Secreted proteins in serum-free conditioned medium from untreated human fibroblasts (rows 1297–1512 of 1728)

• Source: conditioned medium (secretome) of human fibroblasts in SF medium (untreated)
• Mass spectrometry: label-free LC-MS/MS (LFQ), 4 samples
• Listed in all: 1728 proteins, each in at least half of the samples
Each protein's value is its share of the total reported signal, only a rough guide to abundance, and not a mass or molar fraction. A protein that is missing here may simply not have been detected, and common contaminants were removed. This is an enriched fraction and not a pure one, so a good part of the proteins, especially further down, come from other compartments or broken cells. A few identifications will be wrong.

RNMT (mRNA cap guanine-N(7) methyltransferase) [O43148]: 35 ppm, known location: nucleus; SKIC8 (Superkiller complex protein 8) [Q9GZS3]: 35 ppm, known location: nucleus and cytoplasm; MESD (LRP chaperone MESD) [Q14696]: 35 ppm, known location: endoplasmic reticulum; ISG15 (Ubiquitin-like protein ISG15) [P05161]: 35 ppm, known location: cytoplasm and secreted; HAT1 (Histone acetyltransferase type B catalytic subunit) [O14929]: 35 ppm, known location: nucleus and mitochondrion; IGSF8 (Immunoglobulin superfamily member 8) [Q969P0]: 35 ppm, known location: cell membrane; DDAH2 (Putative hydrolase DDAH2) [O95865]: 35 ppm, known location: cytoplasm and mitochondrion; SIRPB1 (Signal-regulatory protein beta-1) [O00241]: 34 ppm, known location: cell membrane; CCAR2 (Cell cycle and apoptosis regulator protein 2) [Q8N163]: 34 ppm, known location: nucleus and cytoplasm; EWSR1 (RNA-binding protein EWS) [Q01844]: 34 ppm, known location: nucleus and cytoplasm; RPL9 (Large ribosomal subunit protein uL6) [P32969]: 34 ppm, known location: cytoplasm; PDGFC (Platelet-derived growth factor C) [Q9NRA1]: 34 ppm, known location: cytoplasm and cytosol.
ACBD3 (Golgi resident protein GCP60) [Q9H3P7]: 34 ppm, known location: Golgi and mitochondrion; UBR4 (E3 ubiquitin-protein ligase UBR4) [Q5T4S7]: 34 ppm, known location: cytoplasm and cytoskeleton; ATP6V1C1 (V-type proton ATPase subunit C 1) [P21283]: 34 ppm, known location: cytoplasmic vesicle and secretory vesicle; SIL1 (Nucleotide exchange factor SIL1) [Q9H173]: 33 ppm, known location: endoplasmic reticulum; FNTA (Protein farnesyltransferase/geranylgeranyltransferase type-1 subunit alpha) [P49354]: 33 ppm; DIAPH1 (Protein diaphanous homolog 1) [O60610]: 33 ppm, known location: cell membrane and cell projection; RPL22 (Large ribosomal subunit protein eL22) [P35268]: 33 ppm, known location: cytoplasm; SNX2 (Sorting nexin-2) [O60749]: 33 ppm, known location: early endosome membrane and cell projection; VPS28 (Vacuolar protein sorting-associated protein 28 homolog) [Q9UK41]: 33 ppm, known location: cell membrane and late endosome membrane; COPS2 (COP9 signalosome complex subunit 2) [P61201]: 33 ppm, known location: cytoplasm and nucleus; ACAA2 (3-ketoacyl-CoA thiolase, mitochondrial) [P42765]: 33 ppm, known location: mitochondrion; DDX42 (ATP-dependent RNA helicase DDX42) [Q86XP3]: 33 ppm, known location: cytoplasm and nucleus.
GALE (UDP-glucose 4-epimerase) [Q14376]: 32 ppm; PPP4R2 (Serine/threonine-protein phosphatase 4 regulatory subunit 2) [Q9NY27]: 32 ppm, known location: cytoplasm and cytoskeleton; FAHD2A/FAHD2B (Oxaloacetate tautomerase FAHD2A, mitochondrial) [Q96GK7]: 32 ppm, known location: mitochondrion; FLII (Protein flightless-1 homolog) [Q13045]: 32 ppm, known location: nucleus and cytoplasm; ACTL8 (Actin-like protein 8) [Q9H568]: 32 ppm, known location: cytoplasm and cytoskeleton; RPRD1B (Regulation of nuclear pre-mRNA domain-containing protein 1B) [Q9NQG5]: 32 ppm, known location: nucleus; TTC1 (Tetratricopeptide repeat protein 1) [Q99614]: 32 ppm; COL1A1 (Collagen alpha-1(I) chain) [P02452]: 32 ppm, known location: secreted and extracellular space; APIP (Methylthioribulose-1-phosphate dehydratase) [Q96GX9]: 32 ppm, known location: cytoplasm; DCC (Netrin receptor DCC) [P43146]: 32 ppm, known location: membrane; TSKU (Tsukushi) [Q8WUA8]: 32 ppm, known location: secreted; SF1 (Splicing factor 1) [Q15637]: 32 ppm, known location: nucleus.
NT5C2 (Cytosolic purine 5'-nucleotidase) [P49902]: 32 ppm, known location: cytoplasm and cytosol; RTRAF (RNA transcription, translation and transport factor protein) [Q9Y224]: 32 ppm, known location: nucleus and cytoplasm; RPS10/RPS10P5 (Small ribosomal subunit protein eS10) [P46783]: 32 ppm, known location: cytoplasm and nucleus; NTNG1 (Netrin-G1) [Q9Y2I2]: 32 ppm, known location: cell membrane; MPZL1 (Myelin protein zero-like protein 1) [O95297]: 32 ppm, known location: membrane; SLC29A1 (Equilibrative nucleoside transporter 1) [Q99808]: 32 ppm, known location: basolateral cell membrane and apical cell membrane; ABCF1 (ATP-binding cassette sub-family F member 1) [Q8NE71]: 31 ppm, known location: cytoplasm and nucleus; USO1 (General vesicular transport factor p115) [O60763]: 31 ppm, known location: cytoplasm and cytosol; CPSF6 (Cleavage and polyadenylation specificity factor subunit 6) [Q16630]: 31 ppm, known location: nucleus and nucleoplasm; THRAP3 (Thyroid hormone receptor-associated protein 3) [Q9Y2W1]: 31 ppm, known location: nucleus and nucleoplasm; AP2A1 (AP-2 complex subunit alpha-1) [O95782]: 31 ppm, known location: cell membrane and membrane; EEF1E1 (Eukaryotic translation elongation factor 1 epsilon-1) [O43324]: 31 ppm, known location: cytoplasm and cytosol.
PCK2 (Phosphoenolpyruvate carboxykinase [GTP], mitochondrial) [Q16822]: 31 ppm, known location: mitochondrion; WDR43 (WD repeat-containing protein 43) [Q15061]: 31 ppm, known location: nucleus and nucleolus; ALYREF (THO complex subunit 4) [Q86V81]: 31 ppm, known location: nucleus and cytoplasm; MCM7 (DNA replication licensing factor MCM7) [P33993]: 31 ppm, known location: nucleus and chromosome; AP2A2 (AP-2 complex subunit alpha-2) [O94973]: 31 ppm, known location: cell membrane and membrane; EPDR1 (Mammalian ependymin-related protein 1) [Q9UM22]: 31 ppm, known location: lysosome and secreted; CD2AP (CD2-associated protein) [Q9Y5K6]: 31 ppm, known location: cytoplasm and cytoskeleton; UBFD1 (Ubiquitin domain-containing protein UBFD1) [O14562]: 30 ppm; RPL15 (Large ribosomal subunit protein eL15) [P61313]: 30 ppm, known location: cytoplasm; COL13A1 (Collagen alpha-1(XIII) chain) [Q5TAT6]: 30 ppm, known location: cell membrane and postsynaptic cell membrane; FAF1 (FAS-associated factor 1) [Q9UNN5]: 30 ppm, known location: nucleus; CHST3 (Carbohydrate sulfotransferase 3) [Q7LGC8]: 30 ppm, known location: Golgi.
STAT3 (Signal transducer and activator of transcription 3) [P40763]: 30 ppm, known location: cytoplasm and nucleus; SSRP1 (FACT complex subunit SSRP1) [Q08945]: 30 ppm, known location: nucleus and nucleolus; UBA3 (NEDD8-activating enzyme E1 catalytic subunit) [Q8TBC4]: 30 ppm; SBDS (Ribosome maturation protein SBDS) [Q9Y3A5]: 30 ppm, known location: cytoplasm and nucleus; PPP4C (Serine/threonine-protein phosphatase 4 catalytic subunit) [P60510]: 30 ppm, known location: cytoplasm and nucleus; FUBP1 (Far upstream element-binding protein 1) [Q96AE4]: 30 ppm, known location: nucleus; FLRT3 (Leucine-rich repeat transmembrane protein FLRT3) [Q9NZU0]: 29 ppm, known location: cell membrane and presynaptic cell membrane; UNC45A (Protein unc-45 homolog A) [Q9H3U1]: 29 ppm, known location: cytoplasm and perinuclear region; NLE1 (Notchless protein homolog 1) [Q9NVX2]: 29 ppm, known location: nucleus and nucleolus; RAD23A (UV excision repair protein RAD23 homolog A) [P54725]: 29 ppm, known location: nucleus; CLN5 (Bis(monoacylglycero)phosphate synthase CLN5) [O75503]: 29 ppm, known location: lysosome and membrane; SCARF2 (Scavenger receptor class F member 2) [Q96GP6]: 29 ppm, known location: membrane.
HDAC2 (Histone deacetylase 2) [Q92769]: 29 ppm, known location: nucleus and cytoplasm; RPL19 (Large ribosomal subunit protein eL19) [P84098]: 29 ppm, known location: cytoplasm; LGALS3 (Galectin-3) [P17931]: 29 ppm, known location: cytoplasm and nucleus; RPL10 (60S ribosomal protein L10) [F8W7C6]: 29 ppm; USP39 (Ubiquitin carboxyl-terminal hydrolase 39) [Q53GS9]: 29 ppm, known location: nucleus; LFNG (Beta-1,3-N-acetylglucosaminyltransferase lunatic fringe) [Q8NES3]: 29 ppm, known location: Golgi; USP10 (Ubiquitin carboxyl-terminal hydrolase 10) [Q14694]: 29 ppm, known location: cytoplasm and nucleus; PSMD5 (26S proteasome non-ATPase regulatory subunit 5) [Q16401]: 29 ppm; HMGN1 (Non-histone chromosomal protein HMG-14) [P05114]: 29 ppm, known location: nucleus and cytoplasm; RALA (Ras-related protein Ral-A) [P11233]: 29 ppm, known location: cell membrane and cleavage furrow; SEPTIN9 (Septin-9) [Q9UHD8]: 29 ppm, known location: cytoplasm and cytoskeleton; PDCD1LG2 (Programmed cell death 1 ligand 2) [Q9BQ51]: 28 ppm, known location: secreted and endomembrane system.
RPLP1 (Large ribosomal subunit protein P1) [P05386]: 28 ppm; POLR1C (DNA-directed RNA polymerases I and III subunit RPAC1) [O15160]: 28 ppm, known location: nucleus and nucleolus; KPNA6/KPNA5 (Importin subunit alpha-7) [O60684]: 28 ppm; GSPT1 (Eukaryotic peptide chain release factor GTP-binding subunit ERF3A) [P15170]: 28 ppm; DBNL (Drebrin-like protein) [Q9UJU6]: 28 ppm, known location: cytoplasm and cytoskeleton; ANXA6 (Annexin A6) [P08133]: 28 ppm, known location: cytoplasm and melanosome; MTREX (Exosome RNA helicase MTR4) [P42285]: 28 ppm, known location: nucleus and nucleoplasm; XPO5 (Exportin-5) [Q9HAV4]: 28 ppm, known location: nucleus and cytoplasm; ATP6AP1 (V-type proton ATPase subunit S1) [Q15904]: 28 ppm, known location: endoplasmic reticulum and cytoplasmic vesicle; PROS1 (Vitamin K-dependent protein S) [P07225]: 28 ppm, known location: secreted; SART1 (U4/U6.U5 tri-snRNP-associated protein 1) [O43290]: 28 ppm, known location: nucleus; DYNLRB1/DYNLRB2 (Dynein light chain roadblock-type 1) [Q9NP97]: 28 ppm, known location: cytoplasm and cytoskeleton.
GTF2I (General transcription factor II-I) [P78347]: 27 ppm, known location: cytoplasm and nucleus; NUDT9 (ADP-ribose pyrophosphatase, mitochondrial) [Q9BW91]: 27 ppm, known location: mitochondrion; MAP4K4 (Mitogen-activated protein kinase kinase kinase kinase 4) [O95819]: 27 ppm, known location: cytoplasm; CIAO1 (Probable cytosolic iron-sulfur protein assembly protein CIAO1) [O76071]: 27 ppm, known location: cytoplasm; USP7 (Ubiquitin carboxyl-terminal hydrolase 7) [Q93009]: 27 ppm, known location: nucleus and cytoplasm; PITRM1 (Presequence protease, mitochondrial) [Q5JRX3]: 27 ppm, known location: mitochondrion; PAPSS1 (Bifunctional 3'-phosphoadenosine 5'-phosphosulfate synthase 1) [O43252]: 27 ppm; TOMM34 (Mitochondrial import receptor subunit TOM34) [Q15785]: 27 ppm, known location: cytoplasm and mitochondrion; NPLOC4 (Nuclear protein localization protein 4 homolog) [Q8TAT6]: 27 ppm, known location: cytoplasm and cytosol; LZTFL1 (Leucine zipper transcription factor-like protein 1) [Q9NQ48]: 27 ppm, known location: cytoplasm; NEDD8 (Ubiquitin-like protein NEDD8) [Q15843]: 27 ppm, known location: nucleus; EEF1A2 (Elongation factor 1-alpha 2) [Q05639]: 27 ppm, known location: endoplasmic reticulum.
NRAS (GTPase NRas) [P01111]: 27 ppm, known location: cell membrane and Golgi; FAHD1 (Oxaloacetate tautomerase FAHD1, mitochondrial) [Q6P587]: 27 ppm, known location: mitochondrion and cytoplasm; WDR5 (WD repeat-containing protein 5) [P61964]: 27 ppm, known location: nucleus; TGFBR3 (Transforming growth factor beta receptor type 3) [Q03167]: 27 ppm, known location: cell membrane and secreted; PTPN1 (Tyrosine-protein phosphatase non-receptor type 1) [P18031]: 27 ppm, known location: endoplasmic reticulum; EIF3D (Eukaryotic translation initiation factor 3 subunit D) [O15371]: 26 ppm, known location: cytoplasm; PLBD2 (Putative phospholipase B-like 2) [Q8NHP8]: 26 ppm, known location: lysosome; TSPAN14 (Tetraspanin-14) [Q8NG11]: 26 ppm, known location: cell membrane; ADAM15 (Disintegrin and metalloproteinase domain-containing protein 15) [Q13444]: 26 ppm, known location: endomembrane system and cell junction; SNRPA1 (U2 small nuclear ribonucleoprotein A') [P09661]: 26 ppm, known location: nucleus; UBXN1 (UBX domain-containing protein 1) [Q04323]: 26 ppm, known location: cytoplasm; EHD2 (EH domain-containing protein 2) [Q9NZN4]: 26 ppm, known location: cell membrane and membrane.
PABPN1 (Polyadenylate-binding protein 2) [Q86U42]: 26 ppm, known location: nucleus and cytoplasm; DDX3X/DDX3Y (ATP-dependent RNA helicase DDX3X) [O00571]: 26 ppm, known location: cell membrane and nucleus; SNX12 (Sorting nexin-12) [Q9UMY4]: 26 ppm, known location: membrane; MEAK7 (MTOR-associated protein MEAK7) [Q6P9B6]: 26 ppm, known location: membrane and cytoplasm; ONECUT1 (Hepatocyte nuclear factor 6) [Q9UBC0]: 26 ppm, known location: nucleus; PAFAH1B3 (Platelet-activating factor acetylhydrolase IB subunit alpha1) [Q15102]: 26 ppm, known location: cytoplasm; STAT1 (Signal transducer and activator of transcription 1-alpha/beta) [P42224]: 26 ppm, known location: cytoplasm and nucleus; ATG3 (Ubiquitin-like-conjugating enzyme ATG3) [Q9NT62]: 26 ppm, known location: cytoplasm; DCBLD1 (Discoidin, CUB and LCCL domain-containing protein 1) [Q8N8Z6]: 26 ppm, known location: membrane; CCDC124 (Coiled-coil domain-containing protein 124) [Q96CT7]: 26 ppm, known location: cytoplasm and cytoskeleton; PAIP1 (Polyadenylate-binding protein-interacting protein 1) [Q9H074]: 25 ppm, known location: cytoplasm; RASA1 (Ras GTPase-activating protein 1) [P20936]: 25 ppm, known location: cytoplasm.
SNRPG/SNRPGP15 (Small nuclear ribonucleoprotein G) [P62308]: 25 ppm, known location: cytoplasm and cytosol; SUPT5H (Transcription elongation factor SPT5) [O00267]: 25 ppm, known location: nucleus; CNRIP1 (CB1 cannabinoid receptor-interacting protein 1) [Q96F85]: 25 ppm; TUBA4A (Tubulin alpha-4A chain) [P68366]: 25 ppm, known location: cytoplasm and cytoskeleton; HMGB2 (High mobility group protein B2) [P26583]: 25 ppm, known location: nucleus and chromosome; VAT1 (Synaptic vesicle membrane protein VAT-1 homolog) [Q99536]: 25 ppm, known location: cytoplasm and mitochondrion; PSMG3 (Proteasome assembly chaperone 3) [Q9BT73]: 25 ppm; NIBAN1 (Protein Niban 1) [Q9BZQ8]: 25 ppm, known location: cytoplasm and membrane; STAMBP (STAM-binding protein) [O95630]: 25 ppm, known location: nucleus and membrane; CIRBP (Cold-inducible RNA-binding protein) [Q14011]: 25 ppm, known location: nucleus and nucleoplasm; LYAR (Cell growth-regulating nucleolar protein) [Q9NX58]: 25 ppm, known location: nucleus and nucleolus; PPWD1 (Peptidylprolyl isomerase domain and WD repeat-containing protein 1) [Q96BP3]: 25 ppm, known location: nucleus.
CIAPIN1 (Anamorsin) [Q6FI81]: 24 ppm, known location: cytoplasm and nucleus; DLG1 (Disks large homolog 1) [Q12959]: 24 ppm, known location: cell membrane and basolateral cell membrane; GRHPR (Glyoxylate reductase/hydroxypyruvate reductase) [Q9UBQ7]: 24 ppm; OGFOD1 (Prolyl 3-hydroxylase OGFOD1) [Q8N543]: 24 ppm, known location: cytoplasm and nucleus; FARSA (Phenylalanine--tRNA ligase alpha subunit) [Q9Y285]: 24 ppm, known location: cytoplasm; CDK6 (Cyclin-dependent kinase 6) [Q00534]: 24 ppm, known location: cytoplasm and nucleus; RPL21 (Large ribosomal subunit protein eL21) [P46778]: 24 ppm, known location: cytoplasm and cytosol; B3GLCT (Beta-1,3-glucosyltransferase) [Q6Y288]: 24 ppm, known location: endoplasmic reticulum; SRSF3/SRSF7 (Serine/arginine-rich splicing factor 3) [P84103]: 24 ppm, known location: nucleus and cytoplasm; SRI (Sorcin) [P30626]: 24 ppm, known location: cytoplasm and sarcoplasmic reticulum membrane; GALNS (N-acetylgalactosamine-6-sulfatase) [P34059]: 24 ppm, known location: lysosome; AP3D1 (AP-3 complex subunit delta-1) [O14617]: 24 ppm, known location: cytoplasm and Golgi.
PTPN12 (Tyrosine-protein phosphatase non-receptor type 12) [Q05209]: 24 ppm, known location: cytoplasm and cell junction; GIPC1 (PDZ domain-containing protein GIPC1) [O14908]: 24 ppm, known location: cytoplasm and membrane; DCUN1D1 (DCN1-like protein 1) [Q96GG9]: 24 ppm, known location: nucleus and cytoplasm; GSK3B (Glycogen synthase kinase-3 beta) [P49841]: 24 ppm, known location: cytoplasm and nucleus; PPP2R5D (Serine/threonine-protein phosphatase 2A 56 kDa regulatory subunit delta isoform) [Q14738]: 24 ppm, known location: cytoplasm and nucleus; AFDN (Afadin) [P55196]: 23 ppm, known location: cell junction and adherens junction; ARF4 (ADP-ribosylation factor 4) [P18085]: 23 ppm, known location: Golgi and membrane; VPS4B (Vacuolar protein sorting-associated protein 4B) [O75351]: 23 ppm, known location: late endosome membrane; SQSTM1 (Sequestosome-1) [Q13501]: 23 ppm, known location: cytoplasmic vesicle and autophagosome; KPNA3 (Importin subunit alpha-4) [O00505]: 23 ppm, known location: cytoplasm and nucleus; RTN4R (Reticulon-4 receptor) [Q9BZR6]: 23 ppm, known location: cell membrane and membrane raft; PITPNA (Phosphatidylinositol transfer protein alpha isoform) [Q00169]: 23 ppm, known location: cytoplasm and nucleus.
OXSR1 (Serine/threonine-protein kinase OSR1) [O95747]: 23 ppm, known location: cytoplasm; JPT2 (Jupiter microtubule associated homolog 2) [Q9H910]: 23 ppm, known location: cytoplasm and nucleus; RPS21 (Small ribosomal subunit protein eS21) [P63220]: 23 ppm, known location: cytoplasm and cytosol; TMOD3 (Tropomodulin-3) [Q9NYL9]: 23 ppm, known location: cytoplasm and cytoskeleton; RPL14 (Large ribosomal subunit protein eL14) [P50914]: 23 ppm, known location: cytoplasm; DNAJC10 (DnaJ homolog subfamily C member 10) [Q8IXB1]: 22 ppm, known location: endoplasmic reticulum; TUBB2A (Tubulin beta-2A chain) [Q13885]: 22 ppm, known location: cytoplasm and cytoskeleton; ULBP3 (UL16-binding protein 3) [Q9BZM4]: 22 ppm, known location: cell membrane; TUBB3 (Tubulin beta-3 chain) [Q13509]: 22 ppm, known location: cytoplasm and cytoskeleton; RRM2 (Ribonucleoside-diphosphate reductase subunit M2) [P31350]: 22 ppm, known location: cytoplasm and nucleus; S100A8 (Protein S100-A8) [P05109]: 22 ppm, known location: secreted and cytoplasm; GSTM1/GSTM5/GSTM4 (Glutathione S-transferase Mu 1) [P09488]: 21 ppm, known location: cytoplasm.
SUPT16H (FACT complex subunit SPT16) [Q9Y5B9]: 21 ppm, known location: nucleus and chromosome; SNRPN/SNRPB (Small nuclear ribonucleoprotein-associated protein N) [P63162]: 21 ppm, known location: nucleus; NIPSNAP3A (Protein NipSnap homolog 3A) [Q9UFN0]: 21 ppm, known location: cytoplasm and cytosol; ALAD (Delta-aminolevulinic acid dehydratase) [P13716]: 21 ppm, known location: cytoplasm and cytosol; SIAE (Sialate O-acetylesterase) [Q9HAT2]: 21 ppm, known location: lysosome and cytoplasm; HUWE1 (E3 ubiquitin-protein ligase HUWE1) [Q7Z6Z7]: 21 ppm, known location: cytoplasm and nucleus; RAP2B (Ras-related protein Rap-2b) [P61225]: 21 ppm, known location: recycling endosome membrane; IGHA1 (Immunoglobulin heavy constant alpha 1) [P01876]: 21 ppm, known location: secreted and cell membrane; HGS (Hepatocyte growth factor-regulated tyrosine kinase substrate) [O14964]: 21 ppm, known location: cytoplasm and early endosome membrane; SEMA4D (Semaphorin-4D) [Q92854]: 21 ppm, known location: cell membrane; RPL23A (Large ribosomal subunit protein uL23) [P62750]: 21 ppm, known location: cytoplasm and nucleus; ITGB5 (Integrin beta-5) [P18084]: 21 ppm, known location: cell membrane.
CNN2 (Calponin-2) [Q99439]: 21 ppm; CKAP5 (Cytoskeleton-associated protein 5) [Q14008]: 21 ppm, known location: cytoplasm and cytoskeleton; ICOSLG (ICOS ligand) [O75144]: 21 ppm, known location: cell membrane; NEU1 (Sialidase-1) [Q99519]: 21 ppm, known location: lysosome and cell membrane; MRTO4 (mRNA turnover protein 4 homolog) [Q9UKD2]: 20 ppm, known location: nucleus and nucleolus; NCDN (Neurochondrin) [Q9UBB6]: 20 ppm, known location: cytoplasm and cytosol; LIMS1 (LIM and senescent cell antigen-like-containing domain protein 1) [P48059]: 20 ppm, known location: cell junction and focal adhesion; NPC1 (NPC intracellular cholesterol transporter 1) [O15118]: 20 ppm, known location: late endosome membrane and lysosome; RPS26/RPS26P11 (Small ribosomal subunit protein eS26) [P62854]: 20 ppm, known location: cytoplasm and cytosol; PLCB3 (1-phosphatidylinositol 4,5-bisphosphate phosphodiesterase beta-3) [Q01970]: 20 ppm, known location: cytoplasm and membrane; WDR48 (WD repeat-containing protein 48) [Q8TAF3]: 20 ppm, known location: nucleus and cytoplasm; RFTN1 (Raftlin) [Q14699]: 20 ppm, known location: cell membrane and cytoplasm.
RANBP3 (Ran-binding protein 3) [Q9H6Z4]: 20 ppm, known location: cytoplasm and nucleus; OVCA2 (Esterase OVCA2) [Q8WZ82]: 20 ppm; SLC38A2 (Sodium-coupled neutral amino acid symporter 2) [Q96QD8]: 20 ppm, known location: cell membrane; METAP1 (Methionine aminopeptidase 1) [P53582]: 20 ppm, known location: cytoplasm; NQO2 (Ribosyldihydronicotinamide dehydrogenase [quinone]) [P16083]: 19 ppm, known location: cytoplasm; LUC7L2 (Putative RNA-binding protein Luc7-like 2) [Q9Y383]: 19 ppm, known location: nucleus and nucleoplasm; TSPAN9 (Tetraspanin-9) [O75954]: 19 ppm, known location: membrane; PSMG1 (Proteasome assembly chaperone 1) [O95456]: 19 ppm, known location: cytoplasm and endoplasmic reticulum; ANP32E (Acidic leucine-rich nuclear phosphoprotein 32 family member E) [Q9BTT0]: 19 ppm, known location: cytoplasm and nucleus; EIPR1 (EARP and GARP complex-interacting protein 1) [Q53HC9]: 19 ppm, known location: Golgi; SNRNP200 (U5 small nuclear ribonucleoprotein 200 kDa helicase) [O75643]: 19 ppm, known location: nucleus; AGA (N(4)-(beta-N-acetylglucosaminyl)-L-asparaginase) [P20933]: 19 ppm, known location: lysosome.